Title: Metabolites in cecal contents of female mice mono-colonized with a control Escherichia coli strain (1 to 365 of 731)

Female mice were colonized with a single bacterial strain, an Escherichia coli that does not overexpress β-glucuronidase, and the metabolites in their cecal contents were profiled by untargeted mass spectrometry. The study examines how gut bacterial β-glucuronidases, which deconjugate bilirubin and other glucuronides, restrain host pancreatic protease activity in the gut lumen. This strain is the comparison for an E. coli engineered to overexpress β-glucuronidase.

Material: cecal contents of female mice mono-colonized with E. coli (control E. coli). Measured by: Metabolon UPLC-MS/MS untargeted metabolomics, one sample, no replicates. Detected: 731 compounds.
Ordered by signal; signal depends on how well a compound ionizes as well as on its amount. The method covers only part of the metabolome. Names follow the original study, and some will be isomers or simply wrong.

• Linoleic acid
• Proline
• Palmitic acid
• Oleic acid or Vaccenic acid
• Choline
• Creatinine
• Tauromuricholic acid
• Isoleucine
• Leucine
• Arginine
• Daidzein sulfate
• Raffinose
• Phenylalanine
• Genistein sulfate (tentative)
• Glutamic acid
• FA 18:3
• Creatine
• Valine
• N,N,N-Trimethyl-alanylproline betaine
• Lysine
• Methionine
• trans-4-Hydroxyproline
• Pro-Hyp-Pro
• FA 20:1
• Glutamine
• Aspartic acid
• gamma-Glutamyl-epsilon-lysine
• Alanine
• Succinic acid
• Digalactosylglycerol (tentative)
• Taurocholic acid
• Pinitol
• Xanthine
• Palmitoleic acid
• FA 20:0
• Hypoxanthine
• Tryptophan
• Glycitein sulfate
• Tyrosine
• Ferulic acid 4-sulfate
• Betaine
• N,N-Dimethyl-Pro-Pro
• 2-Oxoarginine (tentative)
• EPA
• Threonine
• N-Acetylputrescine
• Myristic acid
• N1-Acetylspermidine or N8-Acetylspermidine
• Carotene diol
• Stachyose
• Soyasaponin I
• gamma-Tocopherol or beta-Tocopherol
• Arachidonic acid
• N6,N6,N6-Trimethyllysine
• 4-Guanidinobutanoic acid
• DHA
• alpha-Tocopherol
• MG 18:2
• Hercynine (tentative)
• SM 34:1;O2
• Carboxyethyl-GABA
• Fructosyllysine
• Citric acid
• Lyxonic acid
• FA 22:1
• Arabonic acid or Xylonic acid
• Malonic acid
• Urocanic acid
• Guanine
• Genistein
• Taurochenodeoxycholic acid sulfate
• ADMA or SDMA
• Nicotianamine
• Serine
• FA 8:0
• Cyclo(His-Pro)
• Gulonic acid (tentative)
• Daidzein
• N6-Carboxyethyllysine
• PC 16:0/18:2
• MG 18:1
• 13-HODE or 9-HODE
• Ascorbic acid 3-sulfate (tentative)
• 5-Hydroxypicolinic acid
• gamma-Glutamylglycine
• Soyasaponin II
• Carnitine
• Cer 18:1;O2/16:0
• Phosphate
• LPC 16:0
• Cholesterol
• N1,N10-Dicoumaroylspermidine
• N-Acetylarginine
• Urea
• Prolylglycine
• LPE 18:0
• Glycine
• CAR 18:1;DC (tentative)
• Thiamine
• Agmatine
• Putrescine
• Malic acid
• Pentadecanoic acid
• N6-Carboxymethyllysine
• Quinic acid
• N-Acetylmethionine
• N1,N8-Diacetylspermidine (tentative)
• Mannonic acid (tentative)
• Histidine
• LPC 18:0
• N-Acetylalanine
• N-Acetyltaurine
• Glyceric acid
• Methionine sulfoxide
• FA 20:3
• Cysteine
• 1-Methyladenine
• Asparagine
• Formononetin
• Spermidine
• Stearidonic acid
• FA 16:2
• N-Acetyl-1-methylhistidine (tentative)
• FA 17:1
• N-Acetylthreonine
• 1,1-Kestotetraose
• S-Sulfocysteine
• DG 18:1_18:2
• DG 18:2_18:2 (tentative)
• Sphingosine
• gamma-Glutamylvaline
• Stigmastadienone
• beta-Sitosterol
• Glycerophosphocholine
• alpha-Tocopherol acetate
• Ribonic acid
• gamma-Glutamylmethionine
• Erythronic acid (tentative)
• PC 16:0/18:1
• 4-Pyridoxic acid
• Glycitein
• Pentonic acid (tentative)
• gamma-Glutamyllysine
• Genistein glucuronide (tentative)
• N-Acetylhistidine
• 1-Kestose
• PC 18:1/18:2 (tentative)
• Inosine
• Caffeic acid sulfate
• Ornithine
• DG 18:2_18:3 (tentative)
• Guanosine
• 4-Hydroxycinnamic acid sulfate
• FA 22:5
• delta-Tocopherol
• Glycylleucine
• N-Acetylneuraminic acid
• Glycylvaline
• Cadaverine
• N-Acetylproline
• Pantothenic acid
• Biochanin A
• Histamine
• FA 16:3
• CAR 14:1 (tentative)
• Stachydrine
• FA 20:2
• Lactic acid
• Arabitol or Xylitol
• Pyroglutamic acid
• Isocitric lactone
• Threonic acid
• SM 18:0;O2/16:0 (tentative)
• Glucose
• Nonadecanoic acid
• Leucylhydroxyproline (tentative)
• Soyasaponin III
• Glutamic acid gamma-methyl ester
• Cer 18:0;O2/16:0
• Citraconic acid or Glutaconic acid
• Argininic acid (tentative)
• 5-Aminovaleric acid
• 1-Methylguanosine
• FA 10:0
• Daidzein 7-O-glucuronide
• Sucrose
• SM 42:2;O2 (tentative)
• N-Acetylisoputreanine
• Deoxycarnitine
• Sulfate (tentative)
• Galactonic acid
• 2-Hydroxybehenic acid
• Phytosphingosine
• Lactobionic acid
• myo-Inositol
• LPE 16:0
• Cholesterol sulfate
• Cysteinylglycine
• Tauroursodeoxycholic acid
• PE 16:0/18:1
• PE 18:0/18:2 (tentative)
• Uric acid
• gamma-Glutamylglutamine
• 5-Hydroxylysine
• 2-Oxindole-3-acetic acid
• 18-Methylnonadecanoic acid
• Glucuronic acid
• Methylphosphate
• Adenine
• LPC 18:1
• Feruloylputrescine
• PC 18:2/18:2
• Glycerol
• Citrulline
• Ferulylglycine
• DG 16:0_18:2 (tentative)
• Imidazolelactic acid
• Uracil
• 1-Methylnicotinamide
• Taurine
• 2-Hydroxynervonic acid (tentative)
• CAR 18:2 (tentative)
• Triethanolamine
• beta-Cryptoxanthin
• LPC 18:2
• Campesterol
• N2,N2-Dimethylguanosine
• Malonylgenistin
• Pipecolic acid
• 2-O-Methylascorbic acid
• Dimethylguanidino valeric acid (tentative)
• 2-Hydroxypalmitic acid
• gamma-Glutamylphenylalanine
• Deoxymugineic acid
• gamma-Glutamylglutamic acid
• Glycylisoleucine
• Glycerophosphoethanolamine
• CAR 14:0
• Apigenin sulfate
• Spermine
• 2-Hydroxyarachidic acid (tentative)
• gamma-Glutamylisoleucine (tentative)
• PE 16:0/18:2
• gamma-Glutamylhistidine
• N-Acetylserine
• Sphinganine
• LPE 18:1
• PC 16:0/16:0
• Nicotinic acid
• Vanilloylglycine
• Trigonelline
• CAR 5:0
• Cytidine
• Linoleoyl ethanolamide
• Taurochenodeoxycholic acid
• N-Acetylmethionine sulfoxide
• Imidazolepropionic acid
• Vanillin sulfate
• Bilirubin
• 1-Methyladenosine
• N1-Methyl-4-pyridone-3-carboxamide
• DGDG 18:2_18:2 (tentative)
• N-Acetylcadaverine
• CAR 16:1 (tentative)
• Benzoic acid
• Pantoic acid
• Fumaric acid
• Argininosuccinic acid
• DGDG 16:0/18:2 (tentative)
• Gluconic acid
• Glycitein glucuronide (tentative)
• gamma-Glutamylthreonine
• Apigenin
• 1-Methylhypoxanthine
• Taurocholenate sulfate (tentative)
• CAR 10:1
• N-Carbamoylputrescine
• Leucylalanine
• N6-Methyllysine
• Lactobacillic acid
• Alanylleucine
• FA 19:1
• Oxalic acid
• Naringenin
• 2-Pyrrolidineacetic acid
• CAR 16:0
• Nicotinic acid riboside
• gamma-Tocotrienol
• 3-Hydroxy-3-methylglutaric acid
• Oleoyl ethanolamide
• Luteolin sulfate
• Cer 20:1;O2/20:0 (tentative)
• MGDG 18:2_18:2 (tentative)
• Cholest-4-en-3-one
• FA 14:2 (tentative)
• Galactinol
• Maleic acid
• N6-Formyllysine
• PC 16:0/20:4
• Leucylglycine
• LPE P-18:0 (tentative)
• Valylleucine
• Succinoyltaurine
• Pseudouridine
• Pyridoxamine
• N-Acetylaspartic acid
• 5-Methyl-2'-deoxycytidine
• 2-Keto-3-deoxygluconic acid
• CAR 2:0
• 4-Methyl-2-oxopentanoic acid
• Lanthionine
• LPS 18:0 (tentative)
• Isoleucylhydroxyproline (tentative)
• MG 14:0
• SM 33:1;O2 (tentative)
• FA 15:0
• Heme
• PC 16:0/22:6
• PC 18:0/18:1
• SM 18:1;O2/22:0 (tentative)
• Carboxymethylproline
• 12,13-DiHOME
• Adenosine
• Nicotinamide riboside
• LPE 18:2 (tentative)
• 1-Ribosylimidazoleacetic acid (tentative)
• FA 19:0
• Indole-3-carboxaldehyde
• PE 18:0/20:4
• PE P-16:0/18:1 (tentative)
• Ferulic acid
• Palmitoyl ethanolamide
• Succinylcarnitine
• CAR 12:0
• Dehydroabietic acid
• chiro-Inositol
• DG 18:2_22:6 (tentative)
• Afromosin
• 2-Hydroxyisovaleric acid
• LPI 18:0
• N-alpha-Acetylornithine
• 2-Oxoadipic acid
• Aconitic acid
• MG 18:3
• Pheophorbide A
• N-Acetylglucosaminylasparagine
• Uridine
• 2-Piperidinone
• 2-Hydroxysebacic acid
• N-Acetylisoleucine
• N-Acetyl-3-methylhistidine (tentative)
• CAR 18:1
• Thymine
• N1-Methyl-2-pyridone-5-carboxamide
• CAR 12:1
• LPE 18:0 (tentative)
• N-Acetyl-beta-glucosaminylamine
• Orotidine
• PC 18:0/20:4
• 1-Pyrroline-5-carboxylic acid
• N6-Carbamoylthreonyladenosine
• Protoporphyrin IX
• Fucosterol
• 3-Deoxy-D-manno-octulosonic acid
• alpha-Tocotrienol

Taurine-conjugated tauromuricholic acid ranks high while deconjugated and secondary bile acids such as deoxycholic and chenodeoxycholic acid sit far down the list, as expected with only one bacterial species present. Soy-derived isoflavone sulfates (daidzein and genistein sulfate) and the soybean oligosaccharides raffinose and stachyose are prominent, reflecting the chow diet.